**psmd1 – 26S proteasome non-ATPase regulatory subunit 1 in Xenopus tropicalis**

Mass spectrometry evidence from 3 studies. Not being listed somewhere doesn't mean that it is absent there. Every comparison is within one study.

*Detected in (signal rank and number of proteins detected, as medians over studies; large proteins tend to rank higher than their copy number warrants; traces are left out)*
• embryo  #120 of 1900 (1 study)
• back skin  #180 of 2100 (1 study)
• toe tip  #550 of 2300 (1 study)
• toe tip with claw  #560 of 2100 (1 study)

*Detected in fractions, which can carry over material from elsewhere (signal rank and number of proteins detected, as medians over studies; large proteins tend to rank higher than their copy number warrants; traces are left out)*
• skin, stratum corneum  #230 of 1200 (1 study)

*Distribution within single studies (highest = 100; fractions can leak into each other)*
• back skin 100, toe tip with claw 24, toe tip 23

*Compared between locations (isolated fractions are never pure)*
• clawless outer toe tips vs back skin [Xenopus tropicalis]: 4.4-fold lower (n=3)
• clawed inner toe tips vs back skin [Xenopus tropicalis]: 4-fold lower (n=3)